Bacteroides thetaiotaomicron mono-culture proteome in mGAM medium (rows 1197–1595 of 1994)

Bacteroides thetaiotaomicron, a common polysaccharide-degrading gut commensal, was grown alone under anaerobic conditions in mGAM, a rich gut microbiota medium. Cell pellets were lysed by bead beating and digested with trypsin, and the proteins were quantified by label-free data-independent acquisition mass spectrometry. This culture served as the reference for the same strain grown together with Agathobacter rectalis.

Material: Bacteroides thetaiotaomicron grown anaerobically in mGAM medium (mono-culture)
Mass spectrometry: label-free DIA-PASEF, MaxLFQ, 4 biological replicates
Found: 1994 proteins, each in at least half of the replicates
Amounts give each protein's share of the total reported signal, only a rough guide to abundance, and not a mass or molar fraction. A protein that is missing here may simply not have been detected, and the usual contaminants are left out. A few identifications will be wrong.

1197. BT_1154 (ATP-independent RNA helicase)	99 ppm
1198. BT_3890 (Exodeoxyribonuclease 7 large subunit)	99 ppm
1199. BT_1678 (DUF2520 domain-containing protein)	98 ppm
1200. BT_4318 (ATP-binding protein)	98 ppm
1201. BT_2134 (HD superfamily hydrolase)	98 ppm
1202. BT_1210 (Cytochrome D ubiquinol oxidase subunit I)	98 ppm
1203. BT_1539 (Cytidine deaminase)	98 ppm
1204. sucD (Succinate--CoA ligase [ADP-forming] subunit alpha)	97 ppm
1205. BT_4533 (Uncharacterized protein)	97 ppm
1206. BT_2043 (DUF6249 domain-containing protein)	97 ppm
1207. BT_4130 (Helicase)	97 ppm
1208. BT_3128 (dITP/XTP pyrophosphatase)	97 ppm
1209. BT_2373 (DUF3858 domain-containing protein)	97 ppm
1210. BT_3463 (DUF4292 domain-containing protein)	96 ppm
1211. BT_0882 (GTP cyclohydrolase 1 type 2 homolog)	96 ppm
1212. BT_0315 (Vitellogenin II)	96 ppm
1213. BT_3885 (Phosphohydrolase, Icc family)	96 ppm
1214. BT_2050 (Lipoprotein)	96 ppm
1215. dacA (Diadenylate cyclase)	96 ppm
1216. BT_3986 (Patatin-like protein)	96 ppm
1217. BT_p548204 (SprT-like domain-containing protein)	96 ppm
1218. BT_4322 (DAGKc domain-containing protein)	96 ppm
1219. BT_3465 (histidine kinase)	96 ppm
1220. BT_3936 (prephenate dehydratase)	95 ppm
1221. BT_3905 (Alkaline protease aprF)	95 ppm
1222. BT_1858 (2-isopropylmalate synthase)	94 ppm
1223. secY (Protein translocase subunit SecY)	94 ppm
1224. BT_1016 (Conserved protein with a conserved patatin-like phospholipase domain)	94 ppm
1225. BT_4194 (Integral membrane protein)	93 ppm
1226. BT_1530 (Outer membrane protein OprM)	93 ppm
1227. BT_1490 (YncE family protein)	93 ppm
1228. BT_3035 (Carboxy-terminal processing protease)	93 ppm
1229. BT_3910 (VWA containing CoxE family protein)	93 ppm
1230. BT_2679 (Ion-channel protein, putative oxidoreductase)	93 ppm
1231. BT_3939 (Single-stranded-DNA-specific exonuclease RecJ)	93 ppm
1232. BT_4600 (AAA-ATPase-like domain-containing protein)	92 ppm
1233. BT_3168 (Fe-S oxidoreductase)	92 ppm
1234. BT_2626 (SusC homolog)	92 ppm
1235. BT_3899 (Transcriptional regulator)	92 ppm
1236. BT_0826 (FHA domain protein)	92 ppm
1237. recF (DNA replication and repair protein RecF)	92 ppm
1238. BT_0676 (N-acetylglucosamine-6-phosphate deacetylase)	92 ppm
1239. hisC (Histidinol-phosphate aminotransferase)	91 ppm
1240. BT_1479 (ABC transporter ATP-binding protein)	91 ppm
1241. tdk (Thymidine kinase)	91 ppm
1242. BT_0305 (Aminoglycoside efflux pump (Acriflavine resistance protein))	91 ppm
1243. BT_3637 (AAA-ATPase-like domain-containing protein)	91 ppm
1244. BT_3554 (Adenylate cyclase-like protein)	90 ppm
1245. BT_3850 (Uncharacterized protein)	90 ppm
1246. BT_4243 (Glycosyl hydrolase family 109 protein 1)	90 ppm
1247. BT_4678 (L-serine dehydratase)	90 ppm
1248. BT_4556 (NfeD-like C-terminal domain-containing protein)	90 ppm
1249. BT_3289 (Dipeptidyl-peptidase)	90 ppm
1250. BT_4332 (3'-5' exonuclease-like protein)	90 ppm
1251. BT_1192 (Xylanase)	90 ppm
1252. BT_1924 (Metal-dependent hydrolase)	89 ppm
1253. BT_4042 (Magnesium transporter MgtE)	89 ppm
1254. BT_3457 (RNA polymerase ECF-type sigma factor)	89 ppm
1255. BT_1950 (Fe3+ ABC transporter, ATP-binding protein)	89 ppm
1256. BT_0176 (DNA mimic protein DMP19 C-terminal domain-containing protein)	89 ppm
1257. BT_3352 (Haloacid dehalogenase-like hydrolase)	88 ppm
1258. BT_3363 (Lipopolysaccharide core biosynthesis protein LpsA)	88 ppm
1259. BT_3410 (UPF0145 protein BT_3410)	88 ppm
1260. BT_1782 (Phosphoesterase)	88 ppm
1261. BT_0573 (Lipoprotein protein, putative)	88 ppm
1262. BT_3310 (SusC homolog)	88 ppm
1263. BT_2080 (UPF0597 protein BT_2080)	88 ppm
1264. BT_1345 (Glycosyltransferase)	87 ppm
1265. BT_4376 (Lipopolysaccharide-assembly)	87 ppm
1266. BT_2364 (SusC homolog)	87 ppm
1267. BT_1414 (Alginate export domain-containing protein)	87 ppm
1268. BT_0421 (Tetratricopeptide repeat (TPR) family protein)	87 ppm
1269. BT_1544 (NAD(+) diphosphatase)	87 ppm
1270. BT_0350 (Xylulose kinase (Xylulokinase))	87 ppm
1271. BT_3391 (Ribonuclease H)	86 ppm
1272. BT_4212 (LemA protein)	86 ppm
1273. BT_1634 (Aminoglycoside phosphotransferase)	86 ppm
1274. BT_3413 (DUF5723 domain-containing protein)	86 ppm
1275. BT_0646 (Outer membrane protein beta-barrel domain-containing protein)	86 ppm
1276. BT_0981 (histidine kinase)	86 ppm
1277. BT_1833 (histidine kinase)	86 ppm
1278. BT_2041 (Bacterial Ig-like domain (Group 2))	86 ppm
1279. BT_4349 (Periplasmic heavy metal sensor)	85 ppm
1280. BT_4218 (PhoH-like protein)	85 ppm
1281. BT_3311 (SusD homolog)	85 ppm
1282. BT_2947 (Glycoside transferase family 2)	85 ppm
1283. BT_0128 (DUF4296 domain-containing protein)	85 ppm
1284. rimP (Ribosome maturation factor RimP)	85 ppm
1285. BT_1540 (Transcriptional regulator)	85 ppm
1286. BT_1101 (Sodium/proton antiporter)	85 ppm
1287. BT_0260 (Acyltransferase family protein)	85 ppm
1288. BT_1968 (Transcriptional regulator)	85 ppm
1289. BT_2371 (Protease/amidase)	85 ppm
1290. BT_1057 (Exonuclease)	84 ppm
1291. BT_0856 (Two-component system response regulator)	84 ppm
1292. BT_1952 (Fe3+ ABC transporter, periplasmic iron-binding protein)	84 ppm
1293. BT_3314 (Thermostable beta-glucosidase B)	84 ppm
1294. BT_4512 (Zinc-type alcohol dehydrogenase)	84 ppm
1295. BT_4060 (NADH dehydrogenase I, chain L)	84 ppm
1296. BT_3902 (Transport-related membrane protein)	84 ppm
1297. ispD (2-C-methyl-D-erythritol 4-phosphate cytidylyltransferase)	84 ppm
1298. BT_3736 (YtxH domain-containing protein)	84 ppm
1299. BT_1662 (Molybdenum transport ATP-binding protein)	84 ppm
1300. BT_0631 (C_GCAxxG_C_C family protein)	84 ppm
1301. BT_0600 (Nucleotide sugar epimerase)	84 ppm
1302. BT_3083 (ATPase)	83 ppm
1303. lipB (Octanoyltransferase)	83 ppm
1304. BT_p548229 (Fimbrillin family protein)	83 ppm
1305. BT_1676 (dTTP/UTP pyrophosphatase)	82 ppm
1306. BT_2620 (Alpha-glucosidase)	82 ppm
1307. BT_2435 (MarR family transcriptional regulator)	82 ppm
1308. BT_1765 (Levanase (2,6-beta-D-fructofuranosidase))	82 ppm
1309. BT_2136 (Purple acid phosphatase)	82 ppm
1310. BT_2133 (LPS-assembly protein LptD central domain-containing protein)	82 ppm
1311. BT_3869 (UPF0246 protein BT_3869)	81 ppm
1312. BT_2128 (Fucose kinase)	81 ppm
1313. BT_4261 (DUF4847 domain-containing protein)	81 ppm
1314. BT_1624 (Secreted sulfatase)	81 ppm
1315. BT_4563 (Calcium-binding protein P)	81 ppm
1316. BT_2048 (Dihydrofolate reductase)	80 ppm
1317. BT_2507 (Uncharacterized protein)	80 ppm
1318. BT_1412 (Iron-sulfur flavoprotein)	80 ppm
1319. BT_0582 (Transcriptional regulator PadR-like protein)	80 ppm
1320. BT_2665 (TonB)	80 ppm
1321. BT_4713 (alpha-L-fucosidase)	80 ppm
1322. BT_3697 (UDP-2,3-diacylglucosamine hydrolase)	79 ppm
1323. BT_0165 (Peptidyl-prolyl cis-trans isomerase)	79 ppm
1324. potA (Spermidine/putrescine import ATP-binding protein PotA)	79 ppm
1325. BT_4517 (Type I restriction enzyme BthVORF4518P)	79 ppm
1326. BT_0690 (Two-component system response regulator)	79 ppm
1327. rnc (Ribonuclease 3)	79 ppm
1328. rlmN (Probable dual-specificity RNA methyltransferase RlmN)	79 ppm
1329. BT_1853 (Sulfatase)	79 ppm
1330. BT_3240 (SusC homolog)	79 ppm
1331. BT_2239 (Carboxyl-terminal protease)	78 ppm
1332. nadE (Glutamine-dependent NAD(+) synthetase)	78 ppm
1333. BT_3772 (Ribosomal large subunit pseudouridine synthase D)	78 ppm
1334. BT_1337 (Aminopeptidase C)	78 ppm
1335. BT_1039 (SusD homolog)	78 ppm
1336. BT_2042 (tRNA and rRNA cytosine-C5-methylase)	78 ppm
1337. BT_1887 (RNA-binding protein rbpA)	77 ppm
1338. BT_4011 (site-specific DNA-methyltransferase (adenine-specific))	77 ppm
1339. BT_1444 (Biotin synthesis-related fusion protein)	77 ppm
1340. kdsB (3-deoxy-manno-octulosonate cytidylyltransferase)	77 ppm
1341. buk (Probable butyrate kinase)	77 ppm
1342. miaA2 (tRNA dimethylallyltransferase 2)	77 ppm
1343. BT_3319 (Signal peptidase I)	77 ppm
1344. BT_4256 (DUF721 domain-containing protein)	76 ppm
1345. BT_1038 (Secreted endoglycosidase)	76 ppm
1346. BT_0433 (Xylose repressor)	76 ppm
1347. BT_2578 (Beta-lactamase-like protein)	76 ppm
1348. BT_4520 (Type I restriction enzyme S.BthVORF4518AP)	76 ppm
1349. BT_1878 (Alpha-1,2-mannosidase)	75 ppm
1350. BT_1898 (DUF3137 domain-containing protein)	75 ppm
1351. BT_1116 (PPC domain-containing protein)	75 ppm
1352. chuR (Serine-type anaerobic sulfatase-maturating enzyme)	75 ppm
1353. BT_0871 (Diacylglycerol kinase-like, catalytic region)	75 ppm
1354. BT_1274 (L-fuculose-1-phosphate aldolase)	75 ppm
1355. BT_2230 (DNA polymerase III subunit alpha)	75 ppm
1356. BT_2103 (Transcriptional regulator)	75 ppm
1357. hisA (1-(5-phosphoribosyl)-5-[(5-phosphoribosylamino)methylideneamino] imidazole-4-carboxamide isomerase)	75 ppm
1358. BT_3460 (dGTP triphosphohydrolase)	74 ppm
1359. smpB (SsrA-binding protein)	74 ppm
1360. BT_2689 (TetR transcriptional regulator)	74 ppm
1361. BT_4390 (B3/B4 tRNA-binding domain-containing protein)	74 ppm
1362. BT_4335 (Outer membrane lipoprotein-sorting protein)	74 ppm
1363. BT_3469 (Probable secreted glycosyl hydrolase)	74 ppm
1364. BT_0765 (Protease)	74 ppm
1365. BT_1355 (Chain-length determining protein)	74 ppm
1366. carA (Carbamoyl phosphate synthase small chain)	74 ppm
1367. BT_0066 (Major outer membrane protein OmpA)	74 ppm
1368. BT_1332 (Pyridoxal phosphate homeostasis protein)	74 ppm
1369. BT_2267 (Integrase protein)	73 ppm
1370. BT_3984 (SusD homolog)	73 ppm
1371. BT_1728 (RNA polymerase ECF-type sigma factor)	73 ppm
1372. BT_2441 (5-nucleotidase/2,3-cyclic phosphodiesterase)	73 ppm
1373. BT_2543 (Riboflavin biosynthesis protein)	73 ppm
1374. BT_0781 (DUF169 domain-containing protein)	73 ppm
1375. BT_0674 (Carboxynorspermidine/carboxyspermidine decarboxylase)	72 ppm
1376. BT_2758 (Phosphate-selective porin O and P)	72 ppm
1377. BT_3770 (Transcriptional regulator)	72 ppm
1378. BT_3773 (Alpha-1,2-mannosidase, putative)	72 ppm
1379. BT_4682 (Glycoside hydrolase family 95)	72 ppm
1380. BT_4715 (Non-specific DNA-binding protein Dps)	72 ppm
1381. BT_4293 (AAA-ATPase-like domain-containing protein)	71 ppm
1382. BT_1203 (UDP-N-acetylglucosamine 2-epimerase)	71 ppm
1383. BT_0614 (non-specific protein-tyrosine kinase)	71 ppm
1384. BT_0675 (N-acetylglucosamine-6-phosphate deacetylase)	71 ppm
1385. BT_0167 (DUF86 domain-containing protein)	71 ppm
1386. BT_3308 (Zinc protease ymxG)	71 ppm
1387. BT_4378 (Protein-export membrane protein SecG)	70 ppm
1388. BT_3581 (Dehydrogenase)	70 ppm
1389. BT_4063 (NADH dehydrogenase I, chain I)	70 ppm
1390. BT_3238 (SusD homolog)	70 ppm
1391. BT_0678 (Cation efflux system protein czcC)	69 ppm
1392. BT_4326 (ABC transporter ATP-binding protein)	69 ppm
1393. BT_4601 (Histone-like bacterial DNA-binding protein)	69 ppm
1394. priA (Replication restart protein PriA)	69 ppm
1395. BT_1349 (dTDP-4-dehydrorhamnose epimerase-like protein)	69 ppm
1396. BT_4411 (DUF4627 domain-containing protein)	69 ppm
1397. BT_0908 (Conserved membrane exported protein)	69 ppm
1398. BT_4541 (Type I restriction modification DNA specificity protein)	68 ppm
1399. rimM (Ribosome maturation factor RimM)	68 ppm
1400. BT_0524 (Two-component system response regulator)	68 ppm
1401. coaD (Phosphopantetheine adenylyltransferase)	68 ppm
1402. BT_1554 (Alanine dehydrogenase)	68 ppm
1403. BT_2760 (Corrinoid adenosyltransferase)	68 ppm
1404. BT_1006 (Nitroreductase)	67 ppm
1405. BT_1481 (Transglutaminase domain-containing protein)	67 ppm
1406. BT_4222 (protein adenylyltransferase)	67 ppm
1407. BT_0613 (Membrane protein involved in polysaccharide export)	67 ppm
1408. BT_2667 (Biopolymer transporter ExbD)	67 ppm, seen in 3 of 4
1409. BT_0303 (Patatin-like phospholipase)	67 ppm
1410. purE (N5-carboxyaminoimidazole ribonucleotide mutase)	66 ppm
1411. BT_3317 (WbqC family protein)	66 ppm
1412. BT_0487 (Transcriptional regulator)	66 ppm
1413. BT_p548232 (Uncharacterized protein)	66 ppm
1414. BT_3999 (Membrane-bound lytic murein transglycosylase D presursor)	66 ppm
1415. BT_4508 (Uncharacterized protein)	66 ppm
1416. BT_3935 (Aminotransferase)	66 ppm
1417. mnmA3 (tRNA-specific 2-thiouridylase MnmA 3)	66 ppm
1418. BT_3387 (Polysaccharide deacetylase)	66 ppm
1419. BT_3990 (Alpha-1,2-mannosidase)	66 ppm
1420. BT_4325 (Efflux ABC transporter, permease protein)	66 ppm
1421. BT_3996 (Peptidase)	66 ppm
1422. BT_4191 (Transmembrane protein)	66 ppm
1423. BT_3078 (5-nitroimidazole antibiotic resistance protein)	65 ppm
1424. BT_0923 (Periplasmic protein)	65 ppm
1425. BT_3365 (Glycoside transferase family 2)	65 ppm
1426. BT_3832 (DUF177 domain-containing protein)	65 ppm
1427. BT_0221 (ATPase)	65 ppm
1428. BT_2126 (Uncharacterized protein)	65 ppm
1429. BT_0304 (Acriflavine resistance protein A)	64 ppm
1430. BT_2801 (Inositol-1-monophosphatase)	64 ppm
1431. BT_4607 (DUF1810 domain-containing protein)	64 ppm
1432. BT_0746 (Zinc protease)	64 ppm
1433. BT_2012 (ATP-binding protein)	64 ppm
1434. BT_3930 (SPOR domain-containing protein)	64 ppm
1435. hppA (Putative K(+)-stimulated pyrophosphate-energized sodium pump)	64 ppm
1436. BT_1358 (Transcriptional regulator)	63 ppm
1437. BT_1162 (Outer membrane protein)	63 ppm
1438. BT_3688 (Acetyltransferase)	63 ppm
1439. BT_4638 (DUF47 domain-containing protein)	63 ppm
1440. BT_1734 (histidine kinase)	63 ppm
1441. rsmA (Ribosomal RNA small subunit methyltransferase A)	63 ppm
1442. BT_1871 (Retaining alpha-galactosidase)	63 ppm
1443. BT_0990 (Two-component system response regulator)	62 ppm
1444. BT_3334 (histidine kinase)	62 ppm
1445. purU (Formyltetrahydrofolate deformylase)	62 ppm
1446. BT_1197 (RNA polymerase ECF-type sigma factor)	62 ppm
1447. BT_2750 (Phosphotyrosine protein phosphatase I domain-containing protein)	62 ppm
1448. BT_3233 (Galactose mutarotase-like protein)	62 ppm
1449. BT_0736 (Uncharacterized transporter BT_0736)	62 ppm
1450. BT_3432 (AAA-ATPase-like domain-containing protein)	61 ppm
1451. BT_2141 (N-acetylmuramoyl-L-alanine amidase)	61 ppm
1452. BT_0832 (Phosphoserine phosphatase)	61 ppm
1453. BT_3366 (Glycoside transferase family 2)	61 ppm
1454. tgt (Queuine tRNA-ribosyltransferase)	61 ppm
1455. BT_1563 (Metal-dependent phosphohydrolase)	61 ppm
1456. BT_0586 (Uncharacterized protein)	61 ppm
1457. BT_3001 (ATP-dependent DNA helicase)	61 ppm
1458. BT_3084 (Lipase, putative)	61 ppm
1459. BT_0152 (Acetyl esterase (Acetylxylosidase))	61 ppm
1460. BT_0928 (Two-component system response regulator)	60 ppm
1461. BT_2624 (DUF4361 domain-containing protein)	60 ppm
1462. atpH (ATP synthase subunit delta)	60 ppm
1463. BT_2938 (Glycoside transferase family 4)	60 ppm
1464. BT_0885 (Cation efflux pump)	60 ppm
1465. BT_4125 (Radical SAM core domain-containing protein)	60 ppm
1466. BT_0406 (Uncharacterized protein)	60 ppm
1467. BT_1904 (Transcriptional regulator, AraC-type)	59 ppm
1468. BT_1263 (Protein ppBat)	59 ppm
1469. BT_4012 (ABC oligo/dipeptide transport, ATP-binding protein)	59 ppm
1470. rsgA2 (Small ribosomal subunit biogenesis GTPase RsgA 2)	59 ppm
1471. BT_4100 (Lipoprotein)	59 ppm
1472. BT_3248 (Metal ABC transporter, ATP-binding protein)	59 ppm
1473. BT_1035 (Coagulation factor 5/8 type, C-terminal)	59 ppm
1474. BT_1592 (Ferrous iron transport protein B)	59 ppm
1475. BT_3558 (Endonuclease)	58 ppm
1476. BT_1474 (phosphoribosylaminoimidazolesuccinocarboxamide synthase)	58 ppm
1477. BT_4703 (Chloromuconate cycloisomerase)	58 ppm
1478. BT_1389 (Cyclic nucleotide-binding domain-containing protein)	58 ppm
1479. BT_3712 (Pseudouridine synthase)	58 ppm
1480. BT_0684 (Long-chain-fatty-acid--CoA ligase)	58 ppm
1481. BT_0896 (Patatin-like phospholipase)	58 ppm
1482. queC (7-cyano-7-deazaguanine synthase)	58 ppm
1483. BT_1895 (Uncharacterized protein)	58 ppm
1484. BT_4539 (Cell filamentation protein Fic)	58 ppm
1485. BT_3949 (DUF4827 domain-containing protein)	58 ppm
1486. BT_4059 (NADH dehydrogenase I, chain M)	58 ppm
1487. BT_1258 (Acetyltransferase)	57 ppm
1488. BT_1883 (Alpha-1,6-mannanase)	57 ppm
1489. BT_2400 (DNA-3-methyladenine glycosylase I)	57 ppm, seen in 3 of 4
1490. BT_1699 (AAA family ATPase)	57 ppm
1491. BT_0998 (histidine kinase)	57 ppm
1492. BT_2946 (Glycoside transferase family 4)	57 ppm
1493. BT_1568 (Winged helix DNA-binding domain-containing protein)	57 ppm
1494. BT_3362 (Heptosyltransferase)	57 ppm
1495. BT_1227 (Uncharacterized protein)	56 ppm
1496. BT_2417 (Permease)	56 ppm
1497. BT_1326 (TPR domain-containing protein)	56 ppm
1498. BT_0517 (Flavodoxin)	56 ppm
1499. BT_4399 (Lactonase family protein)	56 ppm
1500. BT_4035 (HTH cro/C1-type domain-containing protein)	56 ppm
1501. BT_2623 (Alpha-1,6-mannanase)	56 ppm
1502. BT_0944 (Uncharacterized protein)	55 ppm
1503. mutS2 (Endonuclease MutS2)	55 ppm
1504. BT_4458 (pyridoxal kinase)	55 ppm
1505. BT_3209 (SAM dependent methyltransferase-like protein)	55 ppm
1506. BT_3427 (DUF3109 family protein)	55 ppm
1507. BT_4677 (Putative beta-lactamase-inhibitor-like PepSY-like domain-containing protein)	55 ppm
1508. BT_2513 (Fido domain-containing protein)	55 ppm
1509. BT_3472 (Hydrogenase)	54 ppm
1510. BT_2450 (Lipoprotein)	54 ppm
1511. mfd (Transcription-repair-coupling factor)	54 ppm
1512. BT_0768 (Para-aminobenzoate synthase component I)	54 ppm
1513. BT_4260 (Deoxycytidylate deaminase)	54 ppm
1514. BT_3792 (Alpha-1,6-mannanase)	54 ppm
1515. BT_3286 (Phospholipase/Carboxylesterase)	54 ppm
1516. BT_4696 (GNAT family N-acetyltransferase)	54 ppm
1517. BT_0886 (Cation efflux pump)	53 ppm
1518. BT_2237 (MmcQ-like protein)	53 ppm
1519. BT_0215 (Ferric uptake regulation protein)	53 ppm
1520. BT_3980 (DUF3822 family protein)	52 ppm
1521. BT_1488 (Cell surface protein)	52 ppm
1522. BT_1633 (Mannose-1-phosphate guanyltransferase)	52 ppm
1523. truB (tRNA pseudouridine synthase B)	52 ppm
1524. BT_0257 (Xanthan lyase)	52 ppm
1525. BT_1037 (Concanavalin A-like lectin/glucanase)	52 ppm
1526. BT_3618 (ATPase)	52 ppm
1527. BT_2139 (DUF1016 domain-containing protein)	52 ppm
1528. BT_0426 (4Fe-4S ferredoxin, iron-sulfur binding-like protein)	52 ppm
1529. BT_4519 (DUF1016 domain-containing protein)	52 ppm
1530. BT_0500 (Uncharacterized transporter BT_0500)	52 ppm
1531. psd (Phosphatidylserine decarboxylase proenzyme)	51 ppm
1532. BT_0776 (DUF362 domain-containing protein)	51 ppm
1533. BT_1078 (UPF0301 protein BT_1078)	51 ppm
1534. BT_2046 (Cardiolipin synthase)	51 ppm
1535. BT_2369 (Lipoprotein)	51 ppm
1536. BT_3982 (ATP-dependent exoDNAse (Exonuclease V), alpha subunit-helicase superfamily I member)	51 ppm
1537. BT_0461 (Beta-galactosidase)	51 ppm
1538. deoC (Deoxyribose-phosphate aldolase)	51 ppm
1539. BT_0382 (Capsular polysaccharide biosynthesis protein Cps4K)	51 ppm
1540. BT_3326 (tRNA-dihydrouridine synthase)	51 ppm
1541. BT_3307 (Cytokinin riboside 5'-monophosphate phosphoribohydrolase)	51 ppm
1542. BT_2796 (YfhO family protein)	51 ppm
1543. BT_3224 (Cytokinin riboside 5'-monophosphate phosphoribohydrolase)	51 ppm
1544. menG (Demethylmenaquinone methyltransferase)	51 ppm
1545. BT_1754 (histidine kinase)	51 ppm, seen in 3 of 4
1546. BT_2666 (Biopolymer transporter ExbD)	51 ppm
1547. BT_0999 (Acetyltransferase)	50 ppm
1548. BT_0383 (UDP-N-acetylglucosamine 2-epimerase)	50 ppm
1549. BT_4036 (Uncharacterized protein)	50 ppm
1550. BT_1316 (NADH dehydrogenase/NAD(P)H nitroreductase)	50 ppm
1551. BT_1881 (Purine nucleoside phosphorylase)	50 ppm
1552. BT_3066 (Lipoprotein)	50 ppm
1553. BT_2013 (Phosphohydrolase)	49 ppm
1554. BT_3861 (Concanavalin A-like lectin/glucanase)	49 ppm
1555. BT_1897 (LemA protein)	49 ppm
1556. BT_0946 (Uncharacterized protein)	49 ppm
1557. BT_3566 (Glycoamylase-like domain-containing protein)	49 ppm
1558. BT_3977 (TonB-dependent receptor domain protein)	49 ppm
1559. BT_2749 (Membrane-associated HD superfamily hydrolase)	49 ppm
1560. BT_0223 (Two-component system response regulator)	49 ppm
1561. BT_1410 (Metallo-beta-lactamase)	49 ppm
1562. pncB (Nicotinate phosphoribosyltransferase)	49 ppm
1563. BT_0353 (L-ribulose-5-phosphate 4-epimerase)	49 ppm
1564. BT_1434 (Transcriptional regulator, putative catabolite control protein A)	49 ppm
1565. BT_3962 (Glycoside hydrolase family 92)	49 ppm
1566. BT_2233 (DUF4834 family protein)	49 ppm
1567. BT_3388 (Glycoside transferase family 2)	48 ppm
1568. BT_0598 (Nucleoside-diphosphate sugar epimerases/dehydrase)	48 ppm
1569. BT_1934 (Cyclin-like protein)	48 ppm
1570. BT_1999 (Anaerobic ribonucleoside-triphosphate reductase-activating protein)	48 ppm, seen in 2 of 4
1571. BT_2036 (Zeta toxin domain-containing protein)	48 ppm
1572. BT_3032 (N-acetyltransferase)	48 ppm
1573. BT_3396 (RNA polymerase ECF-type sigma factor)	48 ppm
1574. BT_2606 (DUF1016 domain-containing protein)	48 ppm
1575. BT_1135 (GNAT family N-acetyltransferase)	48 ppm
1576. BT_1819 (Winged helix-turn-helix domain-containing protein)	48 ppm
1577. BT_0502 (TonB-dependent outer membrane receptor)	48 ppm
1578. BT_3920 (Tansport related protein)	48 ppm
1579. BT_0813 (TonB)	48 ppm
1580. BT_3868 (Beta-N-hexosaminidase, glycosyl hyrolase family 20)	48 ppm
1581. BT_2023 (histidine kinase)	47 ppm, seen in 3 of 4
1582. BT_1040 (SusC homolog)	47 ppm
1583. hutU (Urocanate hydratase)	47 ppm
1584. BT_4208 (Phosphohydrolase)	47 ppm
1585. BT_0889 (DNA polymerase III-like, delta subunit)	47 ppm
1586. BT_0183 (Glycoside hydrolase family 23)	47 ppm
1587. BT_3897 (Thiol:disulfide interchange protein DsbE)	47 ppm
1588. BT_2271 (Haloacid dehalogenase-like hydrolase)	47 ppm
1589. BT_0584 (Outer membrane protein)	46 ppm
1590. BT_4674 (DUF4738 domain-containing protein)	46 ppm
1591. BT_3400 (Transmembrane protein)	46 ppm
1592. BT_3859 (GxGYxY sequence motif-containing protein)	46 ppm, seen in 3 of 4
1593. thiE (Thiamine-phosphate synthase)	46 ppm
1594. BT_3237 (Substrate import-associated zinc metallohydrolase lipoprotein)	46 ppm
1595. BT_4694 (Cation efflux system protein)	46 ppm